**Canis lupus Diacylglycerol kinase (DGKA)**

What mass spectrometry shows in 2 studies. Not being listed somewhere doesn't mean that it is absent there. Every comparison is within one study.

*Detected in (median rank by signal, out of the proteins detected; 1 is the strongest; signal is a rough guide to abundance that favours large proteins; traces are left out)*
SI-6 cells (Canis lupus familiaris with Influenza A virus); rank 390 of 1300 (1 study)
MDCK cells (Canis lupus familiaris with Influenza A virus); rank 440 of 1300 (1 study)
endothelial colony-forming cells; rank 1200 of 7200 (1 study)